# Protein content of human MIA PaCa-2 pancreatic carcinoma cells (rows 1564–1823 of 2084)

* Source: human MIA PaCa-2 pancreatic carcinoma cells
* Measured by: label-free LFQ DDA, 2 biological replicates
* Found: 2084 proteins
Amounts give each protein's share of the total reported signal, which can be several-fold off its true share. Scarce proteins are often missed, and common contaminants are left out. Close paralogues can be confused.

1564. CAB39 Calcium-binding protein 39; 25 ppm
1565. SDCBP Syntenin-1; 25 ppm
1566. CEP170 Centrosomal protein of 170 kDa; 25 ppm
1567. KPNA1 Importin subunit alpha-5; 24 ppm
1568. UTP18 U3 small nucleolar RNA-associated protein 18 homolog; 24 ppm
1569. POLR2H DNA-directed RNA polymerases I, II, and III subunit RPABC3; 24 ppm
1570. GMDS GDP-mannose 4,6 dehydratase; 24 ppm
1571. NPEPL1 Probable aminopeptidase NPEPL1; 24 ppm
1572. BTF3L4 Transcription factor BTF3 homolog 4; 24 ppm
1573. MRPL18 Large ribosomal subunit protein uL18m; 24 ppm
1574. LSM14A Protein LSM14 homolog A; 24 ppm
1575. PREP Prolyl endopeptidase; 24 ppm
1576. RO60 RNA-binding protein RO60; 24 ppm
1577. PLCB3 1-phosphatidylinositol 4,5-bisphosphate phosphodiesterase beta-3; 24 ppm
1578. PYCR3 Pyrroline-5-carboxylate reductase 3; 24 ppm
1579. MRPS18B Small ribosomal subunit protein mS40; 24 ppm
1580. SEC22B Vesicle-trafficking protein SEC22b; 24 ppm
1581. HDAC2 Histone deacetylase 2; 23 ppm
1582. DPY30 Protein dpy-30 homolog; 23 ppm
1583. ZNRD2 Protein ZNRD2; 23 ppm
1584. CIRBP Cold-inducible RNA-binding protein; 23 ppm
1585. DPP9 Dipeptidyl peptidase 9; 23 ppm
1586. PRKAR1A cAMP-dependent protein kinase type I-alpha regulatory subunit; 23 ppm
1587. PCYOX1 Prenylcysteine oxidase 1; 23 ppm
1588. ELAC2 Zinc phosphodiesterase ELAC protein 2; 23 ppm
1589. TOLLIP Toll-interacting protein; 23 ppm
1590. DNAJC2 DnaJ homolog subfamily C member 2; 23 ppm
1591. PTRH2 Peptidyl-tRNA hydrolase 2, mitochondrial; 23 ppm
1592. C12orf57 Protein C10; 23 ppm
1593. RDH11 Retinol dehydrogenase 11; 23 ppm
1594. F2R Proteinase-activated receptor 1; 23 ppm
1595. RRP15 RRP15-like protein; 23 ppm
1596. HMGN3 High mobility group nucleosome-binding domain-containing protein 3; 23 ppm
1597. SAMM50 Sorting and assembly machinery component 50 homolog; 23 ppm
1598. THOC3 THO complex subunit 3; 22 ppm
1599. NUP62 Nuclear pore glycoprotein p62; 22 ppm
1600. SLC38A2 Sodium-coupled neutral amino acid symporter 2; 22 ppm
1601. ATXN10 Ataxin-10; 22 ppm
1602. RRM1 Ribonucleoside-diphosphate reductase large subunit; 22 ppm
1603. GNS N-acetylglucosamine-6-sulfatase; 22 ppm
1604. OGA Protein O-GlcNAcase; 22 ppm
1605. NDUFB10 NADH dehydrogenase [ubiquinone] 1 beta subcomplex subunit 10; 22 ppm
1606. PPP1R12A Protein phosphatase 1 regulatory subunit 12A; 22 ppm
1607. SMNDC1 Survival of motor neuron-related-splicing factor 30; 22 ppm
1608. GSTT2B/GSTT2 Glutathione S-transferase theta-2B; 22 ppm
1609. TM9SF3 Transmembrane 9 superfamily member 3; 22 ppm
1610. PLCG1 1-phosphatidylinositol 4,5-bisphosphate phosphodiesterase gamma-1; 22 ppm
1611. ACBD3 Golgi resident protein GCP60; 22 ppm
1612. LSM4 U6 snRNA-associated Sm-like protein LSm4; 22 ppm
1613. POLDIP2 Polymerase delta-interacting protein 2; 22 ppm
1614. RPS6KA3 Ribosomal protein S6 kinase alpha-3; 22 ppm
1615. SUMF2 Inactive C-alpha-formylglycine-generating enzyme 2; 22 ppm
1616. MRI1 Methylthioribose-1-phosphate isomerase; 22 ppm
1617. SEPTIN8 Septin-8; 22 ppm
1618. AASDHPPT L-aminoadipate-semialdehyde dehydrogenase-phosphopantetheinyl transferase; 21 ppm
1619. ECPAS Proteasome adapter and scaffold protein ECM29; 21 ppm
1620. MRPL49 Large ribosomal subunit protein mL49; 21 ppm
1621. SSR4 Translocon-associated protein subunit delta; 21 ppm
1622. YES1 Tyrosine-protein kinase Yes; 21 ppm
1623. MRPL39 Large ribosomal subunit protein mL39; 21 ppm
1624. IQGAP2 Ras GTPase-activating-like protein IQGAP2; 21 ppm
1625. PPP1R9B Neurabin-2; 21 ppm
1626. COPZ1 Coatomer subunit zeta-1; 21 ppm
1627. DNAJA3 DnaJ homolog subfamily A member 3, mitochondrial; 21 ppm
1628. PELO Protein pelota homolog; 21 ppm
1629. PFDN4 Prefoldin subunit 4; 21 ppm
1630. SLC25A13 Electrogenic aspartate/glutamate antiporter SLC25A13, mitochondrial; 21 ppm
1631. LAMTOR1 Ragulator complex protein LAMTOR1; 21 ppm
1632. GIPC1 PDZ domain-containing protein GIPC1; 20 ppm
1633. ERRFI1 ERBB receptor feedback inhibitor 1; 20 ppm
1634. TPX2 Targeting protein for Xklp2; 20 ppm
1635. MRPL14 Large ribosomal subunit protein uL14m; 20 ppm
1636. NRDC Nardilysin; 20 ppm
1637. NT5DC1 5'-nucleotidase domain-containing protein 1; 20 ppm
1638. TAX1BP3 Tax1-binding protein 3; 20 ppm
1639. PTCD1 Pentatricopeptide repeat-containing protein 1, mitochondrial; 20 ppm
1640. NIP7 60S ribosome subunit biogenesis protein NIP7 homolog; 20 ppm
1641. RRS1 Ribosome biogenesis regulatory protein homolog; 20 ppm
1642. NUP160 Nuclear pore complex protein Nup160; 20 ppm
1643. MTHFD1L Monofunctional C1-tetrahydrofolate synthase, mitochondrial; 20 ppm
1644. PTGR3 Prostaglandin reductase 3; 20 ppm
1645. PGM2 Phosphopentomutase; 20 ppm
1646. TNKS1BP1 182 kDa tankyrase-1-binding protein; 20 ppm
1647. PPIG Peptidyl-prolyl cis-trans isomerase G; 20 ppm
1648. ACO1 Cytoplasmic aconitate hydratase; 20 ppm
1649. TJP1 Tight junction protein 1; 20 ppm
1650. CUTA Protein CutA; 20 ppm
1651. AP2S1 AP-2 complex subunit sigma; 20 ppm
1652. ARL8A ADP-ribosylation factor-like protein 8A; 19 ppm
1653. SCAMP3 Secretory carrier-associated membrane protein 3; 19 ppm
1654. MPST 3-mercaptopyruvate sulfurtransferase; 19 ppm
1655. TBRG4 FAST kinase domain-containing protein 4; 19 ppm
1656. ARPC1A Actin-related protein 2/3 complex subunit 1A; 19 ppm
1657. ACOT13 Acyl-coenzyme A thioesterase 13; 19 ppm
1658. MLF2 Myeloid leukemia factor 2; 19 ppm
1659. NOL9 Polynucleotide 5'-hydroxyl-kinase NOL9; 19 ppm
1660. PDCD11 Protein RRP5 homolog; 19 ppm
1661. MYG1 MYG1 exonuclease; 19 ppm
1662. TBCE Tubulin-specific chaperone E; 19 ppm
1663. SH3GLB1 Endophilin-B1; 19 ppm
1664. NPM3 Nucleoplasmin-3; 19 ppm
1665. MGST1 Microsomal glutathione S-transferase 1; 19 ppm
1666. MRPL19 Large ribosomal subunit protein bL19m; 19 ppm
1667. ARHGEF2 Rho guanine nucleotide exchange factor 2; 19 ppm
1668. PPT1 Palmitoyl-protein thioesterase 1; 19 ppm
1669. SRC Proto-oncogene tyrosine-protein kinase Src; 19 ppm
1670. CHTOP Chromatin target of PRMT1 protein; 19 ppm
1671. PRPSAP2 Phosphoribosyl pyrophosphate synthase-associated protein 2; 19 ppm
1672. DDX56 Probable ATP-dependent RNA helicase DDX56; 19 ppm
1673. CHMP4A; 19 ppm
1674. KGD4 Alpha-ketoglutarate dehydrogenase component 4; 19 ppm
1675. PPP1CC Serine/threonine-protein phosphatase PP1-gamma catalytic subunit; 18 ppm
1676. NDUFV1 NADH dehydrogenase [ubiquinone] flavoprotein 1, mitochondrial; 18 ppm
1677. NUCKS1 Nuclear ubiquitous casein and cyclin-dependent kinase substrate 1; 18 ppm
1678. NDUFA4 Cytochrome c oxidase subunit NDUFA4; 18 ppm
1679. TFCP2 Alpha-globin transcription factor CP2; 18 ppm
1680. MEMO1 Protein MEMO1; 18 ppm
1681. ASPSCR1 Tether containing UBX domain for GLUT4; 18 ppm
1682. HBS1L HBS1-like protein; 18 ppm
1683. RRAS Ras-related protein R-Ras; 18 ppm
1684. WASF2 Actin-binding protein WASF2; 18 ppm
1685. WRNIP1 ATPase WRNIP1; 18 ppm
1686. CDK11A Cyclin-dependent kinase 11A; 18 ppm
1687. RPE Ribulose-phosphate 3-epimerase; 18 ppm
1688. PTPRF Receptor-type tyrosine-protein phosphatase F; 18 ppm
1689. TRMT10C tRNA methyltransferase 10 homolog C; 18 ppm
1690. ACOX1 Peroxisomal acyl-coenzyme A oxidase 1; 18 ppm
1691. SUPT6H Transcription elongation factor SPT6; 18 ppm
1692. PEA15 Astrocytic phosphoprotein PEA-15; 18 ppm
1693. HINT2 Adenosine 5'-monophosphoramidase HINT2; 18 ppm
1694. NIT1 Deaminated glutathione amidase; 18 ppm
1695. CTBP2 C-terminal-binding protein 2; 18 ppm
1696. NES Nestin; 18 ppm
1697. FTH1 Ferritin heavy chain; 18 ppm
1698. AKT1S1 Proline-rich AKT1 substrate 1; 18 ppm
1699. RAB3GAP2 Rab3 GTPase-activating protein non-catalytic subunit; 17 ppm
1700. CCDC6 Coiled-coil domain-containing protein 6; 17 ppm
1701. IDH3B Isocitrate dehydrogenase [NAD] subunit beta, mitochondrial; 17 ppm
1702. PRKCI Protein kinase C iota type; 17 ppm
1703. BDH1 D-beta-hydroxybutyrate dehydrogenase, mitochondrial; 17 ppm
1704. SCCPDH Saccharopine dehydrogenase-like oxidoreductase; 17 ppm
1705. TIMM10 Mitochondrial import inner membrane translocase subunit Tim10; 17 ppm
1706. TOMM20 Mitochondrial import receptor subunit TOM20 homolog; 17 ppm
1707. CENPV Centromere protein V; 17 ppm
1708. NUMB Protein numb homolog; 17 ppm
1709. CUL1 Cullin-1; 17 ppm
1710. COLGALT1 Procollagen galactosyltransferase 1; 17 ppm
1711. ASL Argininosuccinate lyase; 17 ppm
1712. TRMT1 tRNA (guanine(26)-N(2))-dimethyltransferase; 17 ppm
1713. XPNPEP1 Xaa-Pro aminopeptidase 1; 17 ppm
1714. MRPL3 Large ribosomal subunit protein uL3m; 17 ppm
1715. EXOSC3 Exosome complex component RRP40; 17 ppm
1716. RPS6KA1 Ribosomal protein S6 kinase alpha-1; 17 ppm
1717. RAB32 Ras-related protein Rab-32; 17 ppm
1718. UBFD1 Ubiquitin domain-containing protein UBFD1; 17 ppm
1719. COA6 Cytochrome c oxidase assembly factor 6 homolog; 17 ppm
1720. MRPL9 Large ribosomal subunit protein bL9m; 17 ppm
1721. TP63 Tumor protein 63; 16 ppm
1722. GMPR2 GMP reductase 2; 16 ppm
1723. PRRC2A Protein PRRC2A; 16 ppm
1724. CWC15 Spliceosome-associated protein CWC15 homolog; 16 ppm
1725. FBXO22 F-box only protein 22; 16 ppm
1726. ADNP Activity-dependent neuroprotector homeobox protein; 16 ppm
1727. SNX5 Sorting nexin-5; 16 ppm
1728. LYRM7 Complex III assembly factor LYRM7; 16 ppm
1729. CUL2 Cullin-2; 16 ppm
1730. OVCA2 Esterase OVCA2; 16 ppm
1731. NUP37 Nucleoporin Nup37; 16 ppm
1732. TKFC Triokinase/FMN cyclase; 16 ppm
1733. NUP133 Nuclear pore complex protein Nup133; 16 ppm
1734. MRPS22 Small ribosomal subunit protein mS22; 16 ppm
1735. AAMP Angio-associated migratory cell protein; 16 ppm
1736. GPD2 Glycerol-3-phosphate dehydrogenase, mitochondrial; 16 ppm
1737. SEH1L Nucleoporin SEH1; 16 ppm
1738. SH3GLB2 Endophilin-B2; 16 ppm
1739. COPG2 Coatomer subunit gamma-2; 16 ppm
1740. YAP1 Transcriptional coactivator YAP1; 16 ppm
1741. AGFG1 Arf-GAP domain and FG repeat-containing protein 1; 16 ppm
1742. PTER N-acetyltaurine hydrolase; 15 ppm
1743. MAP1S Microtubule-associated protein 1S; 15 ppm
1744. NUP88 Nuclear pore complex protein Nup88; 15 ppm
1745. NOL6 Nucleolar protein 6; 15 ppm
1746. TRMT6 tRNA (adenine(58)-N(1))-methyltransferase non-catalytic subunit TRM6; 15 ppm
1747. TMEM33 Transmembrane protein 33; 15 ppm
1748. ISG15 Ubiquitin-like protein ISG15; 15 ppm
1749. RRM2 Ribonucleoside-diphosphate reductase subunit M2; 15 ppm
1750. RELA Transcription factor p65; 15 ppm
1751. FKBP5 Peptidyl-prolyl cis-trans isomerase FKBP5; 15 ppm
1752. KIF11 Kinesin-like protein KIF11; 15 ppm
1753. ZRANB2 Zinc finger Ran-binding domain-containing protein 2; 15 ppm
1754. PTGES2 Prostaglandin E synthase 2; 15 ppm
1755. NCAPH Condensin complex subunit 2; 15 ppm
1756. WTAP Pre-mRNA-splicing regulator WTAP; 15 ppm
1757. COQ9 Ubiquinone biosynthesis protein COQ9, mitochondrial; 15 ppm
1758. THOC6 THO complex subunit 6; 15 ppm
1759. LARP4 La-related protein 4; 15 ppm
1760. MRPS28 Small ribosomal subunit protein bS1m; 15 ppm
1761. NDUFA9 NADH dehydrogenase [ubiquinone] 1 alpha subcomplex subunit 9, mitochondrial; 15 ppm
1762. BCAS2 Pre-mRNA-splicing factor SPF27; 15 ppm
1763. CCDC50 Coiled-coil domain-containing protein 50; 15 ppm
1764. ENOPH1 Enolase-phosphatase E1; 15 ppm
1765. SEPTIN10 Septin-10; 15 ppm
1766. CMBL Carboxymethylenebutenolidase homolog; 15 ppm
1767. PPIE Peptidyl-prolyl cis-trans isomerase E; 15 ppm
1768. DNAJB6 DnaJ homolog subfamily B member 6; 15 ppm
1769. ADISSP Adipose-secreted signaling protein; 15 ppm
1770. DAP3 Small ribosomal subunit protein mS29; 15 ppm
1771. RFC4 Replication factor C subunit 4; 15 ppm
1772. EIF2B2 Translation initiation factor eIF2B subunit beta; 15 ppm
1773. RBM10 RNA-binding protein 10; 15 ppm
1774. MRPL28 Large ribosomal subunit protein bL28m; 15 ppm
1775. UBE2C Ubiquitin-conjugating enzyme E2 C; 15 ppm
1776. GYS1 Glycogen [starch] synthase, muscle; 15 ppm
1777. CLPP ATP-dependent Clp protease proteolytic subunit, mitochondrial; 15 ppm
1778. BCL2L13 Bcl-2-like protein 13; 14 ppm
1779. TGOLN2 Trans-Golgi network integral membrane protein 2; 14 ppm
1780. UBQLN4 Ubiquilin-4; 14 ppm
1781. FAH Fumarylacetoacetase; 14 ppm
1782. MRPL38 Large ribosomal subunit protein mL38; 14 ppm
1783. CHCHD4 Mitochondrial intermembrane space import and assembly protein 40; 14 ppm
1784. MFAP1 Microfibrillar-associated protein 1; 14 ppm
1785. COA7 Cytochrome c oxidase assembly factor 7; 14 ppm
1786. CBFB Core-binding factor subunit beta; 14 ppm
1787. TM9SF4 Transmembrane 9 superfamily member 4; 14 ppm
1788. ZC3HAV1L Zinc finger CCCH-type antiviral protein 1-like; 14 ppm
1789. SLC39A14 Metal cation symporter ZIP14; 14 ppm
1790. ARL2 ADP-ribosylation factor-like protein 2; 14 ppm
1791. COA3 Cytochrome c oxidase assembly factor 3 homolog, mitochondrial; 14 ppm
1792. HAGH Hydroxyacylglutathione hydrolase, mitochondrial; 14 ppm
1793. KDM1A Lysine-specific histone demethylase 1A; 14 ppm
1794. PTRHD1 Putative peptidyl-tRNA hydrolase PTRHD1; 14 ppm
1795. DHODH Dihydroorotate dehydrogenase (quinone), mitochondrial; 14 ppm
1796. FKBP2 Peptidyl-prolyl cis-trans isomerase FKBP2; 14 ppm
1797. CPSF3 Cleavage and polyadenylation specificity factor subunit 3; 14 ppm
1798. BUD31 Protein BUD31 homolog; 14 ppm
1799. NFU1 NFU1 iron-sulfur cluster scaffold homolog, mitochondrial; 14 ppm
1800. ALDH6A1 Methylmalonate-semialdehyde/malonate-semialdehyde dehydrogenase [acylating], mitochondrial; 14 ppm
1801. FHL1 Four and a half LIM domains protein 1; 14 ppm
1802. WDR75 WD repeat-containing protein 75; 14 ppm
1803. MRPL45 Large ribosomal subunit protein mL45; 14 ppm
1804. SEC61B Protein transport protein Sec61 subunit beta; 14 ppm
1805. HSD17B12 Very-long-chain 3-oxoacyl-CoA reductase; 14 ppm
1806. CHMP5 Charged multivesicular body protein 5; 14 ppm
1807. HSD17B11 Estradiol 17-beta-dehydrogenase 11; 14 ppm
1808. DCPS m7GpppX diphosphatase; 14 ppm
1809. GPD1L Glycerol-3-phosphate dehydrogenase 1-like protein; 13 ppm
1810. MBNL1 Muscleblind-like protein 1; 13 ppm
1811. ZC3H11A Zinc finger CCCH domain-containing protein 11A; 13 ppm
1812. KDM3B Lysine-specific demethylase 3B; 13 ppm
1813. EEF1E1 Eukaryotic translation elongation factor 1 epsilon-1; 13 ppm
1814. CD2BP2 CD2 antigen cytoplasmic tail-binding protein 2; 13 ppm
1815. FIP1L1 Pre-mRNA 3'-end-processing factor FIP1; 13 ppm
1816. SWAP70 Switch-associated protein 70; 13 ppm
1817. USP39 Ubiquitin carboxyl-terminal hydrolase 39; 13 ppm
1818. LSM12 Protein LSM12; 13 ppm
1819. PPP1R18 Phostensin; 13 ppm
1820. MRPL24 Large ribosomal subunit protein uL24m; 13 ppm
1821. MRPL37 Large ribosomal subunit protein mL37; 13 ppm
1822. FTO Alpha-ketoglutarate-dependent dioxygenase FTO; 13 ppm
1823. CASP3 Caspase-3; 13 ppm